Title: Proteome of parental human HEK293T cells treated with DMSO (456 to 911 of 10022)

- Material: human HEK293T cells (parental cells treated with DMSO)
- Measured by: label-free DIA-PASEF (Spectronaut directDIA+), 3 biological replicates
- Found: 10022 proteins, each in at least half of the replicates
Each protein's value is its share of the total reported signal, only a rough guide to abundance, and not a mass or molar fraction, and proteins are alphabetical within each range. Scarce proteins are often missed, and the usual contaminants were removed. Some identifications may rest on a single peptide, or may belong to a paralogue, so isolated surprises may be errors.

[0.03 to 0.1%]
AARS1; ABCE1; ABCF1; ACAT1; ACO2; ACTR2; ACTR3; ADH5; ADSS2; AGK; AIMP1; AIMP2; ALDH9A1; ALYREF; AMOT; ANXA6; ARPC4.
ASNS; ATAD3B; ATP1B3; ATP2A2; ATP5F1C; ATP5F1D; ATP5MF; ATP5MG; ATP5PB; ATP6V1A; BTF3; BZW1; CAD; CBR1; CBS; CCDC124; CDK1.
CDK16; CHD4; CIAPIN1; CKMT1A; COPB1; COPB2; COPS2; CRKL; CTPS1; CYB5R3; DARS2; DAZAP1; DDX1; DHX15; DHX8; DIS3; DRG1.
DUT; DYNC1H1; DYNLRB1; EIF1; EIF3D; EIF3G; EIF3H; EIF3K; EIF3L; EIF3M; EIF4A3; EIF4B; EIF4E; EIF4G3; EIF5B; EIF6; EMD.
taurus) 54 kDa protein (ENSEMBL:ENSBTAP00000018229); ERH; ESD; ETFA; EZR; FABP5; FARSB; FHL1; FKBP10; FLNB; G3BP2; G6PD; GARS1; GDI1; GLOD4; GLUD1; GNB2.
GOT1; GSR; GTF2I; HADHA; HADHB; HARS1; HDGF; HDGFL2; HMGCS1; HMMR; HNRNPUL1; HSD17B10; HSD17B12; HSD17B4; HSPA4L; IDH3A; IMMT.
IPO4; IPO5; IPO7; IQGAP1; IRS4; KIF5B; LBR; LMNB1; MAP4; MAPRE1; MARS1; MCM6; MCTS1; MED14; MT-CO2; MTA2; MYBBP1A.
MYL6; NAA10; NAA15; NANS; NARS1; NPEPPS; NUDT21; NUDT5; NUP93; OTUB1; PAFAH1B1; PAFAH1B2; PAFAH1B3; PCMT1; PDAP1; PDCD5; PDCD6IP.
PDHB; PFDN2; PFN2; PIGX; PIN4; PITPNB; PPIH; PPIL1; PPM1G; PPP1CA; PRMT5; PRPF8; PSMB1; PSMB2; PSMB5; PSMC6; PSMD11.
PSMD12; PSMD13; PSMD2; PSMD4; PSMD6; PUF60; PYCR2; QARS1; RAB11A; RAB14; RAB6A; RAC1; RAD23B; RANBP2; RBM39; RBM4; RBM8A.
RBX1; RCN1; RNH1; RNPEP; RNPS1; RPA1; RPL35A; RPL38; RPN2; RPS15; RPS26; RSL1D1; RTN4; SAFB2; SARS1; SCP2; SDHB.
SEC13; SF1; SF3A1; SF3A3; SLC25A11; SLC25A6; SLC3A2; SNRNP200; SNRPB2; SNU13; SNX2; SORD; SRP9; SRPRB; SRSF9; SSR4; STOML2.
SUMO1; SUPT16H; TBCA; TFRC; TLN1; TMED10; TMEM33; TNPO1; TOMM40; TOP1; TOP2A; TOP2B; TPD52L2; TPM3; TPT1; TRRAP; TTLL12.
TUBB2B; TXNDC5; U2AF1; U2SURP; UBA2; UBAP2L; UBE2I; UBE2L3; UBQLN4; UQCR10; UQCRC2; USP14; USP5; VAT1; VBP1; VCL; VPS35.
VRK1; WARS1; WDR1; WWC3; XPO1.

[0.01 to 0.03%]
AASDHPPT; ABCD3; ACADM; ACIN1; ACOT7; ACTL6A; ACTR1A; ADAR; ADI1; ADSL; AK1; AP1B1; AP2B1; ARCN1; ARF5.
ATXN10; BLMH; BLVRA; CALU; CDC42; CDK4; CHTOP; CLINT1; CLNS1A; CMPK1; CNN3; CNPY2; COPG1; COPS3; COPS4.
CPOX; CPSF6; CSNK2B; CTBP2; CYB5B; DCTN2; DDX19A; DDX46; DHFR; DHX30; DLAT; DLD; DNAJA2; DNAJC7; DNM1L.
DNM2; DNMT1; DSTN; DYNC1LI1; DYNLL1; EBP; ECHS1; EDC4; EEF1E1; EIF2A; EIF2B1; EIF2S2; EIF3J; EIF4G2; EIF5.
ENSA; EPB41L2; FARSA; FH; FSCN1; FUBP3; GABARAPL2; GLA; GNAI2; GNPDA1; GORASP2; GPS1; GRPEL1; GRSF1; H1-10.
H2AC21; HACD3; HAT1; HCFC1; HDLBP; HINT1; HMOX2; HNRNPUL2; HSPBP1; HYOU1; IDH1; KPNA6; LAP3; LETM1; LMNB2.
LRRC47; LSM4; MAGOH; MAPK1; MARCKSL1; MAT2B; MRPS22; MRPS34; MRTO4; MTCH2; MTHFD1L; MTREX; MYDGF; NAA50; NCBP1.
NDUFA13; NDUFA8; NDUFB10; NDUFS2; NMT1; NOP2; NPM3; NSDHL; NSFL1C; NSUN2; NTPCR; NUP205; NUP50; PCNP; PGRMC2.
PNN; POLR1C; PPAT; PPIF; PPP1CC; PPP6C; PSIP1; PSMA2; PSMB3; PSMC1; PSMC4; PSMD1; PSMD7; PSMD8; PSPC1.
PTPA; PYGL; RAB2A; RALA; RALY; RAP1B; taurus) similar to endopin 2B (REFSEQ:XP_001252647); RFC2; RFC5; RHEB; RO60; RPA2; RPL39/RPL39P5; RPRD1A; RRM1.
RRM2; SAE1; SAFB; SEC22B; SEC23A; SEC61A1; SEC61B; SEPTIN2; SEPTIN7; SERPINB6; SERPINH1; SGTA; SH3GL1; SLC16A1; SLC1A5.
SLC25A13; SLC7A7; SLIRP; SMARCA5; SMC4; SMU1; SNRPF; SPCS2; SRI; SRP68; SRRM2; SSR3; STK26; STMN1; SURF4.
TARDBP; TCERG1; TCOF1; TFAM; THRAP3; TIAL1; TIMM44; TMX1; TOMM20; TOMM34; TRA2A; TRA2B; TRMT112; TSFM; TSN.
TUBB6; TXNDC12; TXNL1; TYMS; UAP1; UBE2D2; UBE2K; UBL5; UCHL3; UFD1; UROD; VAPA; VARS1; VPS26A; VTA1.
XRN2; ZMPSTE24; ZNF207.